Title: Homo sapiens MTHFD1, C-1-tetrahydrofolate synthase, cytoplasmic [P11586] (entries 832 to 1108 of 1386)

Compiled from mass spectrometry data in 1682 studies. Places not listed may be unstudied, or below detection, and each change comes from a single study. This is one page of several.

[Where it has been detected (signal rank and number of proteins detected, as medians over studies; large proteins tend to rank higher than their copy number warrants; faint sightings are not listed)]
trigeminal ganglion — rank 890 of 2300 (1 study)
small airway — rank 960 of 2600 (1 study)
alveolar type 2 epithelial cells — rank 970 of 2600 (1 study)
muscle-tendon tissue — rank 1000 of 3000 (1 study)
striatum — rank 560 of 840 (1 study)
SNU-475 cells — rank 620 of 1000 (1 study)
air-liquid interface bronchial epithelial cultures (Homo sapiens with Rhinovirus C) — rank 860 of 1900 (1 study)
amygdala — rank 810 of 1700 (1 study)
menstrual blood-derived mesenchymal stem cells — rank 700 of 1300 (1 study)
intestine — rank 960 of 2400 (2 studies, 500 to 1400)
follicular fluid — rank 620 of 980 (1 study)
differentiated SH-SY5Y cells — rank 730 of 1300 (1 study)
cerebellar white matter — rank 600 of 890 (1 study)
gingival epithelial cells — rank 680 of 1100 (1 study)
myotubes — rank 1000 of 2500 (3 studies, 210 to 1100)
hepatocyte-like cells — rank 1200 of 3300 (1 study)
alveoli — rank 760 of 1400 (1 study)
gastric tumor stroma — rank 810 of 1500 (1 study)
pheochromocytoma cells — rank 1200 of 3600 (1 study)
induced hepatocytes — rank 1600 of 5900 (1 study)
bile duct — rank 1400 of 4600 (1 study)
dermis — rank 1000 of 2300 (3 studies, 460 to 1400)
endometrial stromal cells — rank 760 of 1300 (1 study)
blood serum — rank 780 of 1300 (1 study)
BJ fibroblasts — rank 1100 of 2500 (1 study)
QH cells — rank 1300 of 3500 (1 study)
SCC-25 cells — rank 1300 of 3300 (1 study)
amniotic fluid cells — rank 1200 of 2700 (1 study)
MDA-MB-436 cells — rank 920 of 1600 (1 study)
drain fluid — rank 870 of 1500 (1 study)
right atrial appendage — rank 1500 of 3900 (1 study)
medulla oblongata — rank 1300 of 2900 (1 study)
olfactory mucosa — rank 1300 of 3300 (1 study)
iPSC-derived skeletal muscle cells — rank 800 of 1200 (1 study)
cerebellar cortex — rank 940 of 1500 (1 study)
mature scar — rank 920 of 1400 (1 study)
cytotrophoblast progenitor cells — rank 1300 of 2900 (1 study)
sputum — rank 1200 of 2200 (2 studies, 1100 to 1200)
lung alveoli — rank 1000 of 1700 (1 study)
mature monocyte-derived dendritic cells — rank 1500 of 3800 (1 study)
monocyte-derived mature dendritic cells (Homo sapiens with Human alphaherpesvirus 1) — rank 1600 of 3900 (1 study)
gingiva — rank 970 of 1400 (1 study)
anus — rank 1300 of 2600 (1 study)
placenta — rank 1200 of 2100 (2 studies, 590 to 1700)
outer annulus fibrosus — rank 1000 of 1500 (1 study)
mature monocyte-derived dendritic cells (Homo sapiens with human herpesvirus 2) — rank 1600 of 3800 (1 study)
N/TERT-1 keratinocytes — rank 2100 of 6900 (1 study)
mature monocyte-derived dendritic cells (Homo sapiens with human herpesvirus 1) — rank 1600 of 3800 (1 study)
monocyte-derived mature dendritic cells — rank 1600 of 3900 (1 study)
placental villi (Homo sapiens with Zika virus) — rank 1500 of 3200 (1 study)
monocyte-derived mature dendritic cells (Homo sapiens with Human alphaherpesvirus 2) — rank 1700 of 3900 (1 study)
placental villi — rank 1600 of 3200 (1 study)
occipital artery — rank 2000 of 4200 (1 study)
intracellular in epithelial cells (Pseudomonas aeruginosa with Homo sapiens) — rank 2100 of 4200 (1 study)
adrenal medulla — rank 1600 of 2400 (1 study)
temporal artery — rank 2200 of 4200 (1 study)

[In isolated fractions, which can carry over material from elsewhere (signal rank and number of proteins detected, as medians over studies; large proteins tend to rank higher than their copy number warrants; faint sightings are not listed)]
fibroblasts, organelles (Homo sapiens with Murine respirovirus) — rank 33 of 6700 (1 study)
fibroblasts, organelles — rank 36 of 6700 (1 study)
liver, microsomes — rank 28 of 3800 (1 study)
HEK293 cells, soluble fraction — rank 51 of 4300 (1 study)
primary NK cells, extracellular vesicles — rank 36 of 1700 (1 study)
Expi293F cells, extracellular vesicles — rank 54 of 2900 (1 study)
breast adipose tissue, extracellular vesicles — rank 60 of 2300 (1 study)
iPSC-derived cortical neurons, insoluble fraction — rank 79 of 3200 (1 study)
Jurkat cells, extracellular vesicles — rank 85 of 3100 (2 studies, 84 to 86)
HEK293T cells, FUS droplets — rank 75 of 2400 (1 study)
liver, low-speed pellet — rank 93 of 3600 (1 study)
PC-3 cells, membranes — rank 110 of 4600 (1 study)
T128 cells, cell surface — rank 85 of 2800 (1 study)
16HBE14o- cells, extracellular vesicles — rank 47 of 830 (1 study)
HEK293T cells, gel filtration complex fractions — rank 65 of 1500 (1 study)
PNT2 cells, membranes — rank 96 of 3000 (1 study)
KM12L4a cells, culture medium — rank 93 of 2700 (1 study)
MOLM-13 cells, mitochondria — rank 83 of 2100 (1 study)
red blood cells, membranes — rank 61 of 1100 (1 study)
HEK293F cells, cytoplasm — rank 150 of 5700 (1 study)
MIHA cells, extracellular vesicles — rank 85 of 1800 (1 study)
SK-BR-3 cells, membranes — rank 100 of 2500 (1 study)
LNCaP cells, extracellular vesicles — rank 130 of 3800 (1 study)
pancreatic cancer cell lines, culture medium — rank 140 of 4100 (1 study)
MDS-L cells, nucleus — rank 110 of 2400 (1 study)
prostate cancer cells, culture medium — rank 130 of 3600 (2 studies, 120 to 150)
DiFi cells, extracellular nanoparticles — rank 81 of 1300 (1 study)
SHEP21N cells, membranes — rank 130 of 3200 (1 study)
HEK293T cells, polyG inclusions — rank 51 of 520 (1 study)
lung cancer cell lines, culture medium — rank 150 of 4100 (1 study)
MIA PaCa-2 cells, soluble fraction — rank 100 of 2000 (1 study)
LAPC-4 cells, extracellular vesicles — rank 180 of 5600 (1 study)
HEK293F cells, sucrose cushion pellet — rank 110 of 2000 (1 study)
HEK293 cells, nucleus — rank 83 of 1200 (1 study)
U937 cells, culture medium — rank 110 of 2100 (1 study)
HEK293T cells, extracellular vesicles — rank 120 of 2300 (4 studies, 100 to 220)
HEK293 cells, culture medium — rank 130 of 2500 (1 study)
fibroblasts, cytosol — rank 210 of 6100 (1 study)
LoVo cells, extracellular vesicles — rank 120 of 2000 (1 study)
naive pluripotent stem cells, chromatin — rank 200 of 5600 (1 study)
Huh7 cells, cytoplasm — rank 210 of 5700 (1 study)
HEK293F cells, cytosol — rank 160 of 2900 (1 study)
MDA-MB-231 cells, culture medium — rank 150 of 2700 (3 studies, 96 to 430)
C-33 A cells, cytoplasm — rank 140 of 2300 (1 study)
HEK293 cells, cytosol — rank 140 of 2200 (2 studies, 77 to 200)
fibroblasts, cytosol (Homo sapiens with Murine respirovirus) — rank 230 of 5900 (1 study)
PC-3 cells, extracellular vesicles — rank 140 of 2300 (2 studies, 130 to 160)
fetal cortex cerebroids, insoluble extracellular matrix fraction — rank 150 of 2500 (1 study)
K562 cells, NP-40-soluble fraction — rank 220 of 5400 (1 study)
IMR-90 cells, insoluble fraction — rank 260 of 7300 (1 study)
liver, RIPA-insoluble fraction — rank 120 of 1600 (1 study)
vascular smooth muscle cells, extracellular vesicles — rank 200 of 3900 (1 study)
glioblastoma cells, culture medium — rank 150 of 2300 (1 study)
MDA-MB-231 cells, sheddome supernatant — rank 140 of 2100 (1 study)
U2OS cells, SDS-insoluble fraction — rank 100 of 1000 (1 study)
foreskin fibroblasts, cytoplasm — rank 250 of 5900 (1 study)
HEK293T cells, lysosomes — rank 170 of 2700 (1 study)
HEK293T cells, microsomes — rank 260 of 6400 (1 study)
BxPC-3 cells, extracellular vesicles (Homo sapiens with Rattus norvegicus) — rank 100 of 960 (1 study)
MEG-01 cells, secretome — rank 160 of 2300 (1 study)
MCF7 cells, cytosol — rank 98 of 810 (1 study)
fibroblasts, nucleus — rank 280 of 6600 (1 study)
MT-2 cells, culture medium (Homo sapiens with human T-lymphotropic virus 1) — rank 100 of 830 (1 study)
U2OS cells, mitochondria — rank 160 of 2100 (1 study)
fetal cortex cerebroids, soluble ECM fraction — rank 190 of 2800 (1 study)
MCF-7 cells, extracellular vesicles — rank 170 of 2100 (3 studies, 55 to 200)
RPE1 cells, chromatin — rank 250 of 4600 (1 study)
fibroblasts, nucleus (Homo sapiens with Murine respirovirus) — rank 310 of 6600 (1 study)
angular gyrus, sarkosyl-insoluble fraction — rank 330 of 7500 (1 study)
BxPC-3 cells, extracellular vesicles — rank 240 of 3600 (2 studies, 110 to 360)
KE-37 cells, centrosomes — rank 220 of 3000 (1 study)
colorectal cancer cell lines, culture medium — rank 260 of 4100 (1 study)
HCT116 cells, extracellular vesicles — rank 180 of 1800 (1 study)
KG-1a cells, SMA-resistant membranes — rank 210 of 2700 (1 study)
spinal cord, synaptoneurosomes — rank 310 of 5500 (1 study)
cancer-associated fibroblasts, culture medium — rank 260 of 4100 (1 study)
cerebral cortex, synaptoneurosomes — rank 310 of 5400 (1 study)
hippocampus, lysis buffer extract — rank 280 of 4300 (1 study)
L363 cells, cell surface — rank 240 of 3000 (1 study)
HCT116 cells, cytoplasm — rank 240 of 3000 (2 studies, 91 to 380)
H1299 cells, nuclear inclusions — rank 250 of 3300 (1 study)
HBEC34-KT cells, culture medium — rank 310 of 5000 (1 study)
apoptotic bodies, extracellular vesicles — rank 210 of 2200 (1 study)
THP-1 cells, culture medium — rank 200 of 2000 (1 study)
iPSC-derived astrocytes, extracellular vesicles (Homo sapiens with JC polyomavirus) — rank 270 of 3600 (1 study)
brain microvascular endothelial cells, extracellular vesicles — rank 180 of 1500 (3 studies, 150 to 280)
breast cancer bone metastatic cells, Dact1 condensates — rank 150 of 1100 (1 study)
SU-DHL-5 cells, chromatin — rank 270 of 3400 (1 study)
fetal cortex cerebroids, cellular CHAPS-soluble fraction — rank 240 of 2700 (1 study)
BLaER1 cells, chromatin — rank 320 of 4800 (1 study)
HEK293T cells, culture medium — rank 180 of 1600 (1 study)
COLO 205 cells, extracellular vesicles — rank 220 of 2100 (1 study)
U2OS cells, nucleus — rank 270 of 3100 (1 study)
liver, RIPA-soluble fraction — rank 230 of 2200 (1 study)
Ewing sarcoma xenograft tumors, plasma membrane (Homo sapiens with Mus musculus) — rank 210 of 1800 (1 study)
A549 cells, early endosomes (Homo sapiens with Influenza A virus) — rank 420 of 7400 (1 study)
NCI-H358 cells in decellularized lung scaffold, extracellular matrix extract (Homo sapiens with Rattus norvegicus) — rank 270 of 3000 (1 study)
liver, S9 fraction — rank 150 of 850 (1 study)
Caco-2 cells, extracellular vesicles — rank 210 of 1700 (1 study)
PANC-1 cells, extracellular vesicles — rank 260 of 2500 (1 study)
BEAS-2B cells, nucleus — rank 310 of 3600 (1 study)
KOPN-8 cells, cell surface — rank 240 of 2100 (1 study)
metastatic melanoma tissue, extracellular vesicles — rank 410 of 6000 (1 study)
A549 cells, late endosomes (Homo sapiens with Influenza A virus) — rank 450 of 7200 (1 study)
SW1353 cells, ribosomes — rank 100 of 360 (1 study)
K562 cells, extracellular vesicles — rank 220 of 1700 (2 studies, 130 to 310)
MOLM-14 cells, extracellular vesicles — rank 280 of 2800 (1 study)
K562 cells, lysosomal insoluble fraction — rank 320 of 3600 (1 study)
MDA-MB-231 cells, cytosol — rank 350 of 4200 (1 study)
H1299 cells, extracellular vesicles — rank 140 of 640 (1 study)
brain microvascular endothelial cells, extracellular vesicles (Homo sapiens with Escherichia coli) — rank 190 of 1200 (1 study)
SW480 cells, extracellular vesicles — rank 220 of 1600 (2 studies, 160 to 290)
neutrophils, cytosol — rank 220 of 1500 (1 study)
SUIT-2 cells, culture medium — rank 250 of 1900 (1 study)
kidney organoids, extracellular matrix — rank 340 of 3500 (1 study)
kidney organoids, cellular fraction — rank 370 of 4100 (1 study)
MDA-MB-231 cells, mitochondria — rank 270 of 2100 (1 study)
BEAS-2B cells, cytoplasm — rank 370 of 3800 (1 study)
MDA-MB-231 cells, extracellular vesicles — rank 250 of 1800 (4 studies, 190 to 420)
iPSC-derived astrocytes, extracellular vesicles — rank 360 of 3600 (1 study)
KBM-7 cells, chromatin — rank 340 of 3200 (1 study)
pancreatic stellate cells, cell surface — rank 260 of 1800 (1 study)
LN-308 cells, culture medium — rank 200 of 1100 (1 study)
pancreatic cancer cell lines, cell surface — rank 370 of 3600 (1 study)
T47D cells, mitochondria — rank 290 of 2100 (1 study)
pancreatic cancer cells, culture medium — rank 230 of 1300 (1 study)
MDA-MB-231 cells, exosomes — rank 150 of 530 (1 study)
MIA PaCa-2 cells, cell surface — rank 240 of 1300 (1 study)
HEK293 cells, mitochondria — rank 360 of 3100 (6 studies, 220 to 1500)
MHCC97L cells, extracellular vesicles — rank 250 of 1500 (1 study)
NGP cells, plasma membrane — rank 490 of 5500 (1 study)
seminal plasma, extracellular vesicles — rank 320 of 2200 (1 study)
16HBE14o- cells, microvesicles — rank 420 of 3800 (1 study)
Jurkat cells, SMA-resistant membranes — rank 260 of 1500 (1 study)
AMO-1 cells, cell surface — rank 340 of 2400 (2 studies, 280 to 390)
NCI-H358 tumoroids, extracellular matrix extract — rank 350 of 2500 (1 study)
MDA-MB-231 cells, nucleus — rank 470 of 4600 (1 study)
T cells, extracellular vesicles — rank 160 of 560 (1 study)
HT-29 cells, extracellular vesicles — rank 340 of 2300 (1 study)
BV-173 cells, cell surface — rank 360 of 2500 (1 study)
HCT116 cells, nucleus — rank 430 of 3500 (3 studies, 280 to 620)
MHCCLM3 cells, extracellular vesicles — rank 280 of 1500 (1 study)
AGS cells, extracellular vesicles (Homo sapiens with Helicobacter pylori) — rank 290 of 1600 (1 study)
RT4 cells, amyloid fraction — rank 260 of 1300 (1 study)
cerebral cortex, insoluble fraction — rank 260 of 1200 (1 study)
U2OS cells, mitochondria-enriched membranes — rank 470 of 3900 (1 study)
HIPEC cells, extracellular vesicles (Homo sapiens with Human betaherpesvirus 5) — rank 360 of 2300 (1 study)
HD-MB03 cells, nucleus — rank 350 of 2200 (1 study)
primary hepatocytes, culture medium — rank 220 of 870 (1 study)
CD4+ T cells, extracellular vesicles — rank 240 of 1000 (1 study)
brain microvascular endothelial cells, culture medium — rank 310 of 1700 (1 study)
MCF-12F cells, mitochondria — rank 350 of 2100 (1 study)
pancreatic cancer cell lines, nucleus — rank 400 of 2800 (1 study)
iPSC-derived motor neurons, synaptosomes — rank 440 of 3300 (1 study)
pancreatic cancer stem cells, culture medium — rank 290 of 1400 (1 study)
engineered vascular tissue, ECM-enriched extract (guanidine) — rank 700 of 7800 (1 study)
HT-1197 cells, amyloid fraction — rank 310 of 1500 (1 study)
angular gyrus, Sarkosyl-soluble fraction — rank 520 of 4000 (1 study)
HIPEC cells, extracellular vesicles — rank 390 of 2200 (1 study)
U2OS cells, mitochondrial membranes — rank 490 of 3600 (1 study)
C91/PL cells, virions (Homo sapiens with Human T-lymphotropic virus 1) — rank 380 of 2100 (1 study)
PANC-1 cells, cell surface — rank 310 of 1400 (1 study)
virions (Zaire ebolavirus with Homo sapiens) — rank 480 of 3300 (1 study)
glioma cells, extracellular vesicles — rank 260 of 980 (1 study)
brain, sarkosyl-insoluble fraction — rank 420 of 2500 (1 study)
virions (Human betaherpesvirus 5 with Homo sapiens) — rank 400 of 2300 (2 studies, 270 to 540)
stomach, ultrafiltrate below 10 kDa — rank 350 of 1700 (1 study)
MIA PaCa-2 cells, membranes — rank 400 of 2300 (1 study)
MCF7 cells, nucleus — rank 270 of 980 (1 study)
IMR-90 cells, soluble fraction — rank 720 of 7100 (1 study)
ARH-77 cells, cell surface — rank 430 of 2500 (1 study)
kidney tubulointerstitium, extracellular matrix-enriched fraction — rank 340 of 1500 (1 study)
retinal pigment epithelium, mitochondria-enriched fraction — rank 560 of 4100 (1 study)
engineered vascular tissue, soluble extract — rank 790 of 8100 (1 study)
16HBE14o- cells, microvesicles (Homo sapiens with Mycobacteroides abscessus) — rank 600 of 4500 (1 study)
SH-SY5Y cells, mitochondria — rank 480 of 3000 (1 study)
blood plasma, depleted of abundant proteins — rank 500 of 3100 (2 studies, 160 to 850)
platelets, secretome — rank 400 of 1900 (1 study)
P493-6 cells, membranes — rank 480 of 2700 (1 study)
A431 cells, culture medium — rank 310 of 1100 (1 study)
HEK293 cells, nucleoplasm — rank 570 of 3700 (2 studies, 260 to 880)
PLB-985 cells, extracellular vesicles — rank 360 of 1500 (1 study)
OMM2.5 cells, extracellular vesicles — rank 370 of 1600 (1 study)
BEL-1 cells, cell surface — rank 450 of 2300 (1 study)
trophectoderm stem cells, extracellular vesicles — rank 450 of 2300 (1 study)
pancreatic ductal adenocarcinoma cells, secretome — rank 520 of 3100 (1 study)
MDA-MB-231 cells, membranes — rank 620 of 4300 (1 study)
EBV B lymphoblastoid cells, cell surface — rank 490 of 2700 (1 study)
AC16 cells, extracellular vesicles — rank 430 of 2000 (1 study)
A549 cells, culture medium — rank 510 of 2900 (2 studies, 300 to 720)
blood serum, depleted of abundant proteins — rank 340 of 1200 (1 study)
NCCIT cells, membranes — rank 570 of 3400 (1 study)
RPMI 8226 cells, cell surface — rank 530 of 2900 (2 studies, 510 to 550)
H1975 cells, culture medium — rank 340 of 1200 (1 study)
PLB-985 cells, extracellular vesicles (Homo sapiens with Aspergillus fumigatus) — rank 400 of 1500 (1 study)
SK-OV-3 cells, extracellular vesicles — rank 350 of 1200 (1 study)
Caco-2 cells, culture medium — rank 460 of 2100 (2 studies, 310 to 620)
HFFF-TERT fibroblasts, cell surface — rank 440 of 1900 (2 studies, 360 to 520)
MCF7 cells, membrane and organelle fraction — rank 440 of 1800 (1 study)
SW480 cells, culture medium — rank 490 of 2200 (1 study)
AGS cells, extracellular vesicles — rank 390 of 1400 (1 study)
MIA PaCa-2 cells, culture medium — rank 530 of 2600 (2 studies, 420 to 630)
Caco-2 cells, membranes — rank 550 of 2600 (1 study)
RS4;11 cells, cell surface — rank 550 of 2600 (1 study)
HCT116 cells, mitochondria — rank 560 of 2700 (1 study)
HepG2 cells, mitochondria — rank 440 of 1700 (1 study)
keratinocytes, integrin adhesion complexes — rank 410 of 1500 (1 study)
HCT116 cells, membranes — rank 610 of 3100 (2 studies, 480 to 730)
plasma cells, cell surface — rank 670 of 3500 (1 study)
fibroblasts, mitochondria — rank 550 of 2300 (1 study)
brain microvessels, microvessels — rank 460 of 1600 (1 study)
RPE1 cells, DNA-protein cross-links — rank 540 of 2200 (1 study)
RKO cells, culture medium — rank 540 of 2200 (1 study)
LoVo cells, culture medium — rank 540 of 2100 (1 study)
cerebral cortex, microvessels — rank 910 of 6100 (1 study)
iPSC-derived cardiac fibroblast matrix, decellularized extracellular matrix — rank 900 of 5700 (1 study)
LS1034 cells, culture medium — rank 900 of 5700 (1 study)
TOM-1 cells, cell surface — rank 580 of 2300 (1 study)
MDA-MB-468 cells, culture medium — rank 600 of 2400 (1 study)
umbilical vein endothelial cells, mitochondria (Homo sapiens with Acinetobacter baumannii) — rank 610 of 2600 (1 study)
SK-N-BE(2)-C cells, plasma membrane — rank 850 of 4900 (1 study)